## spryd4 (SPRY domain-containing 4), Danio rerio

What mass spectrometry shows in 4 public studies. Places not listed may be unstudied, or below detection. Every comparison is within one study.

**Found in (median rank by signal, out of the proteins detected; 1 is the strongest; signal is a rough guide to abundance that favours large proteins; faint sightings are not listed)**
- ventricle  rank 760 of 5000 (1 study)
- atrium  rank 900 of 5300 (1 study)
- PAC2 cells  rank 2100 of 6400 (1 study)
- liver  rank 2000 of 5200 (1 study)
- larval trunk  rank 3900 of 5700 (1 study)

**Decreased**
- day 28 (late stationary phase) vs day 4 (early exponential phase) — zebrafish PAC2 embryonic cell line cultured cells — 1.6-fold (n=3)